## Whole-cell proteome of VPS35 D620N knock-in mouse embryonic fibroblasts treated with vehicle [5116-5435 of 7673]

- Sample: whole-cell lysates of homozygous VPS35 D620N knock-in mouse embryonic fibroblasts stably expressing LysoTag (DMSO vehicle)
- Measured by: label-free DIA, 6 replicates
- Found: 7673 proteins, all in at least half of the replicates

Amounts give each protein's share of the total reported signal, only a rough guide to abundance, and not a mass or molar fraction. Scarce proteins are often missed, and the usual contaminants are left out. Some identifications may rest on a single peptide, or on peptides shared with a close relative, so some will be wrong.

| rank | gene | protein name | abundance (ppm) | seen in |
| --- | --- | --- | --- | --- |
| 5116 | Ccs | Copper chaperone for superoxide dismutase | 13 | 6/6 |
| 5117 | Igfbp4 | Insulin-like growth factor-binding protein 4 | 13 | 6/6 |
| 5118 | Islr | Immunoglobulin superfamily containing leucine-rich repeat protein | 13 | 6/6 |
| 5119 | Cbx4 | E3 SUMO-protein ligase CBX4 | 13 | 6/6 |
| 5120 | Cdr2l | Cerebellar degeneration-related protein 2-like | 13 | 6/6 |
| 5121 | Itgb3 | Integrin beta-3 | 13 | 6/6 |
| 5122 | Ift80 | Intraflagellar transport protein 80 homolog | 13 | 6/6 |
| 5123 | Rrp36 | Ribosomal RNA processing protein 36 homolog | 13 | 6/6 |
| 5124 | Uqcc5 | Ubiquinol-cytochrome c reductase complex assembly factor 5 | 13 | 6/6 |
| 5125 | C2cd2 | C2 domain-containing protein 2 | 13 | 6/6 |
| 5126 | Raf1 | RAF proto-oncogene serine/threonine-protein kinase | 13 | 6/6 |
| 5127 | Phlda3 | Pleckstrin homology-like domain family A member 3 | 13 | 6/6 |
| 5128 | Ino80b | INO80 complex subunit B | 13 | 6/6 |
| 5129 | Fam83h | Protein FAM83H | 13 | 6/6 |
| 5130 | Lrch4 | Leucine-rich repeat and calponin homology domain-containing protein 4 | 13 | 6/6 |
| 5131 | mt-Co3 | Cytochrome c oxidase subunit 3 | 13 | 6/6 |
| 5132 | Tcaf1 | TRPM8 channel-associated factor 1 | 13 | 6/6 |
| 5133 | Commd9 | COMM domain-containing protein 9 | 13 | 6/6 |
| 5134 | Ints15 | Integrator complex subunit 15 | 13 | 6/6 |
| 5135 | Arhgef5 | Rho guanine nucleotide exchange factor 5 | 13 | 6/6 |
| 5136 | Pacs1 | Phosphofurin acidic cluster sorting protein 1 | 13 | 6/6 |
| 5137 | Ccpg1 | Cell cycle progression protein 1 | 13 | 6/6 |
| 5138 | Wdr7 | WD repeat-containing protein 7 | 13 | 6/6 |
| 5139 | Zfyve16 | Zinc finger FYVE domain-containing protein 16 | 13 | 6/6 |
| 5140 | Slco2a1 | Solute carrier organic anion transporter family member 2A1 | 13 | 6/6 |
| 5141 | Kmt5a | N-lysine methyltransferase KMT5A | 13 | 6/6 |
| 5142 | Cnnm4 | Metal transporter CNNM4 | 13 | 6/6 |
| 5143 | Mrpl30 | Large ribosomal subunit protein uL30m | 13 | 6/6 |
| 5144 | Eef1akmt1 | EEF1A lysine methyltransferase 1 | 13 | 6/6 |
| 5145 | Tfe3 | Transcription factor E3 | 13 | 6/6 |
| 5146 | Coil | Coilin | 13 | 6/6 |
| 5147 | Fnbp1 | Formin-binding protein 1 | 13 | 6/6 |
| 5148 | Nit1 | Deaminated glutathione amidase | 13 | 6/6 |
| 5149 | Tfap2a | Transcription factor AP-2-alpha | 13 | 6/6 |
| 5150 | Abhd17b | Alpha/beta hydrolase domain-containing protein 17B | 13 | 6/6 |
| 5151 | Hira | Protein HIRA | 13 | 6/6 |
| 5152 | Stk38 | Serine/threonine-protein kinase 38 | 13 | 6/6 |
| 5153 | Plau | Urokinase-type plasminogen activator | 13 | 6/6 |
| 5154 | Ammecr1l | AMMECR1-like protein | 13 | 6/6 |
| 5155 | Lrig3 | Leucine-rich repeats and immunoglobulin-like domains protein 3 | 13 | 6/6 |
| 5156 | Tsr2 | Pre-rRNA-processing protein TSR2 homolog | 13 | 6/6 |
| 5157 | Pnisr | Arginine/serine-rich protein PNISR | 13 | 6/6 |
| 5158 | Cracd | Capping protein-inhibiting regulator of actin dynamics | 13 | 6/6 |
| 5159 | Rlim | E3 ubiquitin-protein ligase RLIM | 13 | 6/6 |
| 5160 | Tada1 | Transcriptional adapter 1 | 13 | 6/6 |
| 5161 | Cdk17 | Cyclin-dependent kinase 17 | 13 | 6/6 |
| 5162 | Arsk | Arylsulfatase K | 13 | 6/6 |
| 5163 | Nme7 | Nucleoside diphosphate kinase homolog 7 | 13 | 6/6 |
| 5164 | Nme6 | Nucleoside diphosphate kinase 6 | 13 | 6/6 |
| 5165 | Stat6 | Signal transducer and transcription activator 6 | 13 | 6/6 |
| 5166 | Pear1 | Platelet endothelial aggregation receptor 1 | 13 | 6/6 |
| 5167 | Zcchc10 | Zinc finger CCHC domain-containing protein 10 | 13 | 6/6 |
| 5168 | Usp3 | Ubiquitin carboxyl-terminal hydrolase 3 | 13 | 6/6 |
| 5169 | Ppp3cb | Serine/threonine-protein phosphatase 2B catalytic subunit beta isoform | 13 | 6/6 |
| 5170 | Golm2 | Protein GOLM2 | 13 | 6/6 |
| 5171 | Pi4k2b | Phosphatidylinositol 4-kinase type 2-beta | 13 | 6/6 |
| 5172 | Bok | Bcl-2-related ovarian killer protein | 13 | 6/6 |
| 5173 | Rsbn1 | Lysine-specific demethylase 9 | 13 | 6/6 |
| 5174 | Mtg1 | Mitochondrial ribosome-associated GTPase 1 | 13 | 6/6 |
| 5175 | Manea | Glycoprotein endo-alpha-1,2-mannosidase | 13 | 5/6 |
| 5176 | Dpp9 | Dipeptidyl peptidase 9 | 13 | 6/6 |
| 5177 | Itprip | Inositol 1,4,5-trisphosphate receptor-interacting protein | 13 | 6/6 |
| 5178 | Gen1 | Flap endonuclease GEN homolog 1 | 13 | 6/6 |
| 5179 | Smg9 | Nonsense-mediated mRNA decay factor SMG9 | 13 | 6/6 |
| 5180 | Ctu2 | Cytoplasmic tRNA 2-thiolation protein 2 | 13 | 6/6 |
| 5181 | Mettl2 | tRNA N(3)-cytidine methyltransferase METTL2 | 13 | 6/6 |
| 5182 | Znf516 | Zinc finger protein 516 | 13 | 6/6 |
| 5183 | Mon1b | Vacuolar fusion protein MON1 homolog B | 13 | 6/6 |
| 5184 | Gpm6b | Neuronal membrane glycoprotein M6-b | 13 | 3/6 |
| 5185 | Gnptg | N-acetylglucosamine-1-phosphotransferase subunit gamma | 13 | 6/6 |
| 5186 | Dnajb2 | DnaJ homolog subfamily B member 2 | 13 | 6/6 |
| 5187 | Bud13 | BUD13 homolog | 13 | 6/6 |
| 5188 | Custos | Protein CUSTOS | 13 | 6/6 |
| 5189 | Reck | Reversion-inducing cysteine-rich protein with Kazal motifs | 13 | 6/6 |
| 5190 | Casc3 | Protein CASC3 | 13 | 6/6 |
| 5191 | Zfp120 | Zinc finger protein 120 | 13 | 6/6 |
| 5192 | Tbc1d1 | TBC1 domain family member 1 | 13 | 6/6 |
| 5193 | Fosl1 | Fos-related antigen 1 | 13 | 6/6 |
| 5194 | P01648 | Ig kappa chain V-V region HP 91A3 | 13 | 4/6 |
| 5195 | Gatb | Glutamyl-tRNA(Gln) amidotransferase subunit B, mitochondrial | 13 | 6/6 |
| 5196 | Flvcr1 | Choline/ethanolamine transporter FLVCR1 | 13 | 6/6 |
| 5197 | Wbp4 | WW domain-binding protein 4 | 13 | 6/6 |
| 5198 | Cpt1c | Palmitoyl thioesterase CPT1C | 13 | 6/6 |
| 5199 | Srgap2 | SLIT-ROBO Rho GTPase-activating protein 2 | 13 | 6/6 |
| 5200 | Large1 | Xylosyl- and glucuronyltransferase LARGE1 | 13 | 6/6 |
| 5201 | Fam171a2 | Protein FAM171A2 | 13 | 6/6 |
| 5202 | Slc30a6 | Zinc transporter 6 | 13 | 6/6 |
| 5203 | Pip4k2a | Phosphatidylinositol 5-phosphate 4-kinase type-2 alpha | 13 | 6/6 |
| 5204 | Ramac | RNA guanine-N7 methyltransferase activating subunit | 13 | 6/6 |
| 5205 | Crim1 | Cysteine-rich motor neuron 1 protein | 13 | 6/6 |
| 5206 | Ska3 | SKA complex subunit 3 | 13 | 6/6 |
| 5207 | Arhgap35 | Rho GTPase-activating protein 35 | 13 | 6/6 |
| 5208 | Brd8 | Bromodomain-containing protein 8 | 13 | 6/6 |
| 5209 | Wdfy2 | WD repeat and FYVE domain-containing protein 2 | 13 | 6/6 |
| 5210 | Adcy6 | Adenylate cyclase type 6 | 13 | 6/6 |
| 5211 | Bola3 | BolA-like protein 3 | 13 | 6/6 |
| 5212 | Ice1 | Little elongation complex subunit 1 | 13 | 6/6 |
| 5213 | Sin3b | Paired amphipathic helix protein Sin3b | 13 | 6/6 |
| 5214 | Nars2 | Asparaginyl-tRNA synthetase | 13 | 6/6 |
| 5215 | Tmem223 | Transmembrane protein 223 | 13 | 6/6 |
| 5216 | Pam | Peptidyl-glycine alpha-amidating monooxygenase | 13 | 6/6 |
| 5217 | Pdk2 | [Pyruvate dehydrogenase (acetyl-transferring)] kinase isozyme 2, mitochondrial | 13 | 6/6 |
| 5218 | Sec11c | Signal peptidase complex catalytic subunit SEC11C | 13 | 6/6 |
| 5219 | Bard1 | BRCA1-associated RING domain protein 1 | 13 | 6/6 |
| 5220 | Dffa | DNA fragmentation factor subunit alpha | 13 | 6/6 |
| 5221 | Mrpl51 | Large ribosomal subunit protein mL51 | 13 | 6/6 |
| 5222 | Arhgef18 | Rho guanine nucleotide exchange factor 18 | 13 | 6/6 |
| 5223 | Pptc7 | Protein phosphatase PTC7 homolog | 13 | 6/6 |
| 5224 | Chd5 | Chromodomain-helicase-DNA-binding protein 5 | 12 | 6/6 |
| 5225 | Wdr4 | tRNA (guanine-N(7)-)-methyltransferase non-catalytic subunit WDR4 | 12 | 6/6 |
| 5226 | Rxra | Retinoic acid receptor RXR-alpha | 12 | 6/6 |
| 5227 | Itga11 | Integrin alpha-11 | 12 | 6/6 |
| 5228 | Fahd1 | Oxaloacetate tautomerase FAHD1, mitochondrial | 12 | 6/6 |
| 5229 | Dhrsx | Polyprenol dehydrogenase | 12 | 6/6 |
| 5230 | Ezh1 | Histone-lysine N-methyltransferase EZH1 | 12 | 6/6 |
| 5231 | Ttc39b | Tetratricopeptide repeat protein 39B | 12 | 6/6 |
| 5232 | Gtpbp8 | GTP-binding protein 8 | 12 | 6/6 |
| 5233 | Wasl | Actin nucleation-promoting factor WASL | 12 | 6/6 |
| 5234 | Tfdp1 | Transcription factor Dp-1 | 12 | 6/6 |
| 5235 | Bcl7a | B-cell CLL/lymphoma 7 protein family member A | 12 | 6/6 |
| 5236 | Cnnm2 | Metal transporter CNNM2 | 12 | 6/6 |
| 5237 | Mllt10 | Protein AF-10 | 12 | 6/6 |
| 5238 | Coq5 | 2-methoxy-6-polyprenyl-1,4-benzoquinol methylase, mitochondrial | 12 | 6/6 |
| 5239 | Ndfip1 | NEDD4 family-interacting protein 1 | 12 | 6/6 |
| 5240 | Rab27a | Ras-related protein Rab-27A | 12 | 6/6 |
| 5241 | Nsmce1 | Non-structural maintenance of chromosomes element 1 homolog | 12 | 6/6 |
| 5242 | Cebpzos | Protein CEBPZOS | 12 | 6/6 |
| 5243 | Gal3st2 | Galactose-3-O-sulfotransferase 2 | 12 | 6/6 |
| 5244 | Cemip | Cell migration-inducing and hyaluronan-binding protein | 12 | 6/6 |
| 5245 | Shcbp1 | SHC SH2 domain-binding protein 1 | 12 | 6/6 |
| 5246 | Nufip1 | FMR1-interacting protein NUFIP1 | 12 | 6/6 |
| 5247 | Lyplal1 | Lysophospholipase-like protein 1 | 12 | 6/6 |
| 5248 | Ankrd28 | Serine/threonine-protein phosphatase 6 regulatory ankyrin repeat subunit A | 12 | 6/6 |
| 5249 | Mob2 | MOB kinase activator 2 | 12 | 6/6 |
| 5250 | Slc20a2 | Sodium-dependent phosphate transporter 2 | 12 | 6/6 |
| 5251 | Fam234a | Protein FAM234A | 12 | 6/6 |
| 5252 | Pip4k2c | Phosphatidylinositol 5-phosphate 4-kinase type-2 gamma | 12 | 6/6 |
| 5253 | Dnajc30 | DnaJ homolog subfamily C member 30, mitochondrial | 12 | 6/6 |
| 5254 | Plekhg5 | Pleckstrin homology domain-containing family G member 5 | 12 | 6/6 |
| 5255 | Maea | E3 ubiquitin-protein transferase MAEA | 12 | 6/6 |
| 5256 | Q3TQI7 | Splicing factor C9orf78 homolog | 12 | 6/6 |
| 5257 | Coq9 | Ubiquinone biosynthesis protein COQ9, mitochondrial | 12 | 6/6 |
| 5258 | Kiaa0319l | Dyslexia-associated protein KIAA0319-like protein | 12 | 6/6 |
| 5259 | Bicra | BRD4-interacting chromatin-remodeling complex-associated protein | 12 | 6/6 |
| 5260 | Slc23a2 | Solute carrier family 23 member 2 | 12 | 6/6 |
| 5261 | Kiaa0753 | Protein moonraker | 12 | 4/6 |
| 5262 | Zmynd11 | Zinc finger MYND domain-containing protein 11 | 12 | 6/6 |
| 5263 | Twist1 | Twist-related protein 1 | 12 | 6/6 |
| 5264 | Tmem106a | Transmembrane protein 106A | 12 | 6/6 |
| 5265 | Eaf1 | ELL-associated factor 1 | 12 | 6/6 |
| 5266 | Mrps12 | Small ribosomal subunit protein uS12m | 12 | 6/6 |
| 5267 | Phc1 | Polyhomeotic-like protein 1 | 12 | 6/6 |
| 5268 | Actr8 | Actin-related protein 8 | 12 | 6/6 |
| 5269 | Synj1 | Synaptojanin-1 | 12 | 6/6 |
| 5270 | Crtc3 | CREB-regulated transcription coactivator 3 | 12 | 6/6 |
| 5271 | Rmdn1 | Regulator of microtubule dynamics protein 1 | 12 | 6/6 |
| 5272 | Idua | Alpha-L-iduronidase | 12 | 6/6 |
| 5273 | Fam168a | Protein FAM168A | 12 | 6/6 |
| 5274 | Snx33 | Sorting nexin-33 | 12 | 6/6 |
| 5275 | Ndufb1 | NADH dehydrogenase [ubiquinone] 1 beta subcomplex subunit 1 | 12 | 6/6 |
| 5276 | Pcbp3 | Poly(rC)-binding protein 3 | 12 | 6/6 |
| 5277 | Rab3d | Ras-related protein Rab-3D | 12 | 6/6 |
| 5278 | Khdc4 | KH homology domain-containing protein 4 | 12 | 6/6 |
| 5279 | Samd1 | Sterile alpha motif domain-containing protein 1 | 12 | 6/6 |
| 5280 | Gins4 | DNA replication complex GINS protein SLD5 | 12 | 6/6 |
| 5281 | Nipa2 | Magnesium transporter NIPA2 | 12 | 6/6 |
| 5282 | Rbm41 | RNA-binding protein 41 | 12 | 6/6 |
| 5283 | Trex1 | Three-prime repair exonuclease 1 | 12 | 6/6 |
| 5284 | Herc2 | E3 ubiquitin-protein ligase HERC2 | 12 | 6/6 |
| 5285 | Trappc13 | Trafficking protein particle complex subunit 13 | 12 | 6/6 |
| 5286 | Cxxc5 | CXXC-type zinc finger protein 5 | 12 | 6/6 |
| 5287 | Ubxn6 | UBX domain-containing protein 6 | 12 | 6/6 |
| 5288 | Tmem258 | Dolichyl-diphosphooligosaccharide--protein glycosyltransferase subunit TMEM258 | 12 | 6/6 |
| 5289 | Gstt3 | Glutathione S-transferase theta-3 | 12 | 6/6 |
| 5290 | Babam1 | BRISC and BRCA1-A complex member 1 | 12 | 6/6 |
| 5291 | Procr | Endothelial protein C receptor | 12 | 6/6 |
| 5292 | Hmmr | Hyaluronan mediated motility receptor | 12 | 6/6 |
| 5293 | Mcee | Methylmalonyl-CoA epimerase, mitochondrial | 12 | 6/6 |
| 5294 | Epn1 | Epsin-1 | 12 | 6/6 |
| 5295 | Sp3 | Transcription factor Sp3 | 12 | 6/6 |
| 5296 | Fbxo11 | F-box only protein 11 | 12 | 6/6 |
| 5297 | Klf16 | Krueppel-like factor 16 | 12 | 6/6 |
| 5298 | Wwc2 | Protein WWC2 | 12 | 6/6 |
| 5299 | Uri1 | Unconventional prefoldin RPB5 interactor | 12 | 6/6 |
| 5300 | Surf2 | Surfeit locus protein 2 | 12 | 6/6 |
| 5301 | Ripor1 | Rho family-interacting cell polarization regulator 1 | 12 | 6/6 |
| 5302 | Q9CRC3 | UPF0235 protein C15orf40 homolog | 12 | 6/6 |
| 5303 | Mvb12a | Multivesicular body subunit 12A | 12 | 6/6 |
| 5304 | Akap9 | A-kinase anchor protein 9 | 12 | 6/6 |
| 5305 | Rpp21 | Ribonuclease P protein subunit p21 | 12 | 6/6 |
| 5306 | Desi2 | Deubiquitinase DESI2 | 12 | 6/6 |
| 5307 | Map2k7 | Dual specificity mitogen-activated protein kinase kinase 7 | 12 | 6/6 |
| 5308 | Atg16l1 | Autophagy-related protein 16-1 | 12 | 6/6 |
| 5309 | Sacs | Sacsin | 12 | 6/6 |
| 5310 | Depdc5 | GATOR1 complex protein DEPDC5 | 12 | 5/6 |
| 5311 | Wrap53 | Telomerase Cajal body protein 1 | 12 | 6/6 |
| 5312 | Gemin7 | Gem-associated protein 7 | 12 | 6/6 |
| 5313 | Eppk1 | Epiplakin | 12 | 6/6 |
| 5314 | Notch1 | Neurogenic locus notch homolog protein 1 | 12 | 6/6 |
| 5315 | Psmg4 | Proteasome assembly chaperone 4 | 12 | 6/6 |
| 5316 | Grem2 | Gremlin-2 | 12 | 6/6 |
| 5317 | Irf3 | Interferon regulatory factor 3 | 12 | 6/6 |
| 5318 | Galm | Galactose mutarotase | 12 | 6/6 |
| 5319 | Lrp6 | Low-density lipoprotein receptor-related protein 6 | 12 | 6/6 |
| 5320 | Cep63 | Centrosomal protein of 63 kDa | 12 | 6/6 |
| 5321 | Csf1 | Macrophage colony-stimulating factor 1 | 12 | 6/6 |
| 5322 | Ifi204 | Interferon-activable protein 204 | 12 | 6/6 |
| 5323 | Inpp1 | Inositol polyphosphate 1-phosphatase | 12 | 6/6 |
| 5324 | Cox14 | Cytochrome c oxidase assembly protein COX14 | 12 | 6/6 |
| 5325 | Fnta | Protein farnesyltransferase/geranylgeranyltransferase type-1 subunit alpha | 12 | 6/6 |
| 5326 | Yrdc | Threonylcarbamoyl-AMP synthase | 12 | 6/6 |
| 5327 | Llgl2 | LLGL scribble cell polarity complex component 2 | 12 | 6/6 |
| 5328 | Rnf31 | E3 ubiquitin-protein ligase RNF31 | 12 | 6/6 |
| 5329 | Dhrs3 | Short-chain dehydrogenase/reductase 3 | 12 | 6/6 |
| 5330 | Oxr1 | Oxidation resistance protein 1 | 12 | 6/6 |
| 5331 | Cryzl1 | Quinone oxidoreductase-like protein 1 | 12 | 6/6 |
| 5332 | DSCC1 | Sister chromatid cohesion protein DCC1 | 12 | 6/6 |
| 5333 | Borcs6 | BLOC-1-related complex subunit 6 | 12 | 6/6 |
| 5334 | Chmp7 | Charged multivesicular body protein 7 | 12 | 6/6 |
| 5335 | Pfkp | ATP-dependent 6-phosphofructokinase, platelet type | 12 | 6/6 |
| 5336 | Wdr44 | WD repeat-containing protein 44 | 12 | 6/6 |
| 5337 | Med13 | Mediator of RNA polymerase II transcription subunit 13 | 12 | 6/6 |
| 5338 | Ercc5 | DNA excision repair protein ERCC-5 | 12 | 6/6 |
| 5339 | Atxn1 | Ataxin-1 | 12 | 6/6 |
| 5340 | Vps13a | Intermembrane lipid transfer protein VPS13A | 12 | 6/6 |
| 5341 | Ank3 | Ankyrin-3 | 12 | 6/6 |
| 5342 | Rabl6 | Rab-like protein 6 | 12 | 6/6 |
| 5343 | Rcor3 | REST corepressor 3 | 12 | 6/6 |
| 5344 | Rai1 | Retinoic acid-induced protein 1 | 12 | 6/6 |
| 5345 | Vps13b | Intermembrane lipid transfer protein VPS13B | 12 | 6/6 |
| 5346 | Spc25 | Kinetochore protein Spc25 | 12 | 6/6 |
| 5347 | Tmem87b | Transmembrane protein 87B | 12 | 6/6 |
| 5348 | Tfcp2 | Alpha-globin transcription factor CP2 | 12 | 6/6 |
| 5349 | Coq3 | Ubiquinone biosynthesis O-methyltransferase, mitochondrial | 12 | 6/6 |
| 5350 | Bmpr1a | Bone morphogenetic protein receptor type-1A | 12 | 6/6 |
| 5351 | Zfyve21 | Zinc finger FYVE domain-containing protein 21 | 12 | 6/6 |
| 5352 | Tcf12 | Transcription factor 12 | 12 | 6/6 |
| 5353 | Ccn5 | CCN family member 5 | 12 | 6/6 |
| 5354 | Hoxa13 | Homeobox protein Hox-A13 | 12 | 6/6 |
| 5355 | Stat2 | Signal transducer and activator of transcription 2 | 12 | 6/6 |
| 5356 | Bnc2 | Zinc finger protein basonuclin-2 | 12 | 6/6 |
| 5357 | Slc25a36 | Solute carrier family 25 member 36 | 12 | 6/6 |
| 5358 | Map2k2 | Dual specificity mitogen-activated protein kinase kinase 2 | 12 | 6/6 |
| 5359 | Mocs3 | Adenylyltransferase and sulfurtransferase MOCS3 | 12 | 6/6 |
| 5360 | Ankh | Mineralization regulator ANKH | 12 | 6/6 |
| 5361 | Hdhd2 | Haloacid dehalogenase-like hydrolase domain-containing protein 2 | 12 | 6/6 |
| 5362 | Tmem68 | DGAT1/2-independent enzyme synthesizing storage lipids | 12 | 6/6 |
| 5363 | Tmem222 | Transmembrane protein 222 | 12 | 6/6 |
| 5364 | Dnaaf5 | Dynein axonemal assembly factor 5 | 12 | 6/6 |
| 5365 | Atn1 | Atrophin-1 | 12 | 6/6 |
| 5366 | Phf8 | Histone lysine demethylase PHF8 | 12 | 6/6 |
| 5367 | Gpnmb | Transmembrane glycoprotein NMB | 12 | 6/6 |
| 5368 | Jmjd1c | Probable JmjC domain-containing histone demethylation protein 2C | 12 | 6/6 |
| 5369 | Mul1 | Mitochondrial ubiquitin ligase activator of NFKB 1 | 12 | 6/6 |
| 5370 | Gsdma | Gasdermin-A | 12 | 6/6 |
| 5371 | Sdcbp2 | Syntenin-2 | 12 | 6/6 |
| 5372 | Egln1 | Egl nine homolog 1 | 12 | 6/6 |
| 5373 | Epn3 | Epsin-3 | 12 | 6/6 |
| 5374 | Nectin1 | Nectin-1 | 12 | 6/6 |
| 5375 | Ubl3 | Ubiquitin-like protein 3 | 12 | 6/6 |
| 5376 | Ogfod3 | 2-oxoglutarate and iron-dependent oxygenase domain-containing protein 3 | 12 | 6/6 |
| 5377 | Cops7b | COP9 signalosome complex subunit 7b | 12 | 6/6 |
| 5378 | Dtd1 | D-aminoacyl-tRNA deacylase 1 | 12 | 6/6 |
| 5379 | Nt5c3b | 7-methylguanosine phosphate-specific 5'-nucleotidase | 12 | 6/6 |
| 5380 | Ncoa7 | Nuclear receptor coactivator 7 | 12 | 5/6 |
| 5381 | Naaa | N-acylethanolamine-hydrolyzing acid amidase | 12 | 6/6 |
| 5382 | Retreg1 | Reticulophagy regulator 1 | 12 | 6/6 |
| 5383 | Cd59a | CD59A glycoprotein | 12 | 6/6 |
| 5384 | Rufy2 | RUN and FYVE domain-containing protein 2 | 12 | 6/6 |
| 5385 | Bcr | Breakpoint cluster region protein | 12 | 6/6 |
| 5386 | Orc5 | Origin recognition complex subunit 5 | 12 | 6/6 |
| 5387 | Hscb | Iron-sulfur cluster co-chaperone protein HscB | 12 | 6/6 |
| 5388 | Evc2 | Limbin | 12 | 6/6 |
| 5389 | Stxbp2 | Syntaxin-binding protein 2 | 12 | 6/6 |
| 5390 | Brms1l | Breast cancer metastasis-suppressor 1-like protein | 12 | 6/6 |
| 5391 | Dtnb | Dystrobrevin beta | 12 | 6/6 |
| 5392 | Nfyb | Nuclear transcription factor Y subunit beta | 11 | 6/6 |
| 5393 | Abl2 | Tyrosine-protein kinase ABL2 | 11 | 6/6 |
| 5394 | Irgq | Immunity-related GTPase family Q protein | 11 | 6/6 |
| 5395 | Arl5a | ADP-ribosylation factor-like protein 5A | 11 | 6/6 |
| 5396 | Tp53bp2 | Apoptosis-stimulating of p53 protein 2 | 11 | 6/6 |
| 5397 | Nuf2 | Kinetochore protein Nuf2 | 11 | 6/6 |
| 5398 | Gtf2h2 | General transcription factor IIH subunit 2 | 11 | 6/6 |
| 5399 | Iah1 | Isoamyl acetate-hydrolyzing esterase 1 homolog | 11 | 6/6 |
| 5400 | Scyl3 | Protein-associating with the carboxyl-terminal domain of ezrin | 11 | 6/6 |
| 5401 | Wdr81 | WD repeat-containing protein 81 | 11 | 6/6 |
| 5402 | Gripap1 | GRIP1-associated protein 1 | 11 | 6/6 |
| 5403 | Gpatch1 | G patch domain-containing protein 1 | 11 | 6/6 |
| 5404 | Trub1 | Pseudouridylate synthase TRUB1 | 11 | 6/6 |
| 5405 | Nqo2 | Ribosyldihydronicotinamide dehydrogenase [quinone] | 11 | 6/6 |
| 5406 | Aldh5a1 | Succinate-semialdehyde dehydrogenase, mitochondrial | 11 | 6/6 |
| 5407 | Crocc | Rootletin | 11 | 6/6 |
| 5408 | Pgm3 | Phosphoacetylglucosamine mutase | 11 | 6/6 |
| 5409 | Eid2 | EP300-interacting inhibitor of differentiation 2 | 11 | 6/6 |
| 5410 | Coq10b | Coenzyme Q-binding protein COQ10 homolog B, mitochondrial | 11 | 6/6 |
| 5411 | Twnk | Twinkle mtDNA helicase | 11 | 6/6 |
| 5412 | Camsap1 | Calmodulin-regulated spectrin-associated protein 1 | 11 | 6/6 |
| 5413 | Agrn | Agrin | 11 | 6/6 |
| 5414 | Dis3l | DIS3-like exonuclease 1 | 11 | 6/6 |
| 5415 | Atg5 | Autophagy protein 5 | 11 | 6/6 |
| 5416 | Maz | Myc-associated zinc finger protein | 11 | 6/6 |
| 5417 | Sgms2 | Phosphatidylcholine:ceramide cholinephosphotransferase 2 | 11 | 6/6 |
| 5418 | Ncdn | Neurochondrin | 11 | 6/6 |
| 5419 | Ubr7 | Putative E3 ubiquitin-protein ligase UBR7 | 11 | 6/6 |
| 5420 | Rc3h1 | Roquin-1 | 11 | 6/6 |
| 5421 | Map4k3 | Mitogen-activated protein kinase kinase kinase kinase 3 | 11 | 6/6 |
| 5422 | Tmem230 | Transmembrane protein 230 | 11 | 6/6 |
| 5423 | Prpf39 | Pre-mRNA-processing factor 39 | 11 | 6/6 |
| 5424 | Mfsd5 | Molybdate-anion transporter | 11 | 6/6 |
| 5425 | Guk1 | Guanylate kinase | 11 | 6/6 |
| 5426 | Dnajc21 | DnaJ homolog subfamily C member 21 | 11 | 6/6 |
| 5427 | Shroom4 | Protein Shroom4 | 11 | 6/6 |
| 5428 | Adgrg2 | Adhesion G-protein coupled receptor G2 | 11 | 6/6 |
| 5429 | Lrch2 | Leucine-rich repeat and calponin homology domain-containing protein 2 | 11 | 6/6 |
| 5430 | Cnot4 | CCR4-NOT transcription complex subunit 4 | 11 | 6/6 |
| 5431 | Taok3 | Serine/threonine-protein kinase TAO3 | 11 | 6/6 |
| 5432 | Nme3 | Nucleoside diphosphate kinase 3 | 11 | 6/6 |
| 5433 | Blm | RecQ-like DNA helicase BLM | 11 | 6/6 |
| 5434 | Csgalnact2 | Chondroitin sulfate N-acetylgalactosaminyltransferase 2 | 11 | 6/6 |
| 5435 | Pak1 | Serine/threonine-protein kinase PAK 1 | 11 | 6/6 |